## 6430548M08Rik – RIKEN cDNA 6430548M08 gene, Mus musculus

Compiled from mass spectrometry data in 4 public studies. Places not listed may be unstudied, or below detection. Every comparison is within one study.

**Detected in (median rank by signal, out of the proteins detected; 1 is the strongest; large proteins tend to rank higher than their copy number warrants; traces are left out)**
• olfactory bulb; #440 of 2800 (1 study)
• bone marrow-derived macrophages; #3600 of 6100 (1 study)

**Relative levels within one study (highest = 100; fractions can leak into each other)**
• brain 100, liver 16, kidney 11

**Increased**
• wild-type Citrobacter rodentium infection vs uninfected [intestinal epithelial cells isolated from the colon of mice]: 1.4x (n=2)

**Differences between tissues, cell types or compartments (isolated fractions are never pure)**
• kidney vs brain [Mus musculus]: 9.3x lower (n=2)
• liver vs brain [Mus musculus]: 6.4x lower (n=2)